MSMEG_0814, Membrane protein, Mycolicibacterium smegmatis

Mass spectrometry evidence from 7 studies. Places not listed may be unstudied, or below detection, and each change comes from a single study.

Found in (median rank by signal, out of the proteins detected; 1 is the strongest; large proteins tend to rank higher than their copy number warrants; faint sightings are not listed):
cultured cells [no. 700 of 2800 (7 studies, 46 to 1600)]

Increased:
Mycolicibacterium smegmatis mc2155 altRP deletion mutant complemented with altRP in trans cultures vs Mycolicibacterium smegmatis mc2155 altRP operon deletion mutant cultures | altRP complement vs ΔaltRP mutant, both zinc-limited | 2.1x (n=3)

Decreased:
Mycolicibacterium smegmatis mc2155 wild-type cultures | zinc-limited vs zinc-replete medium | 2.8x (n=3)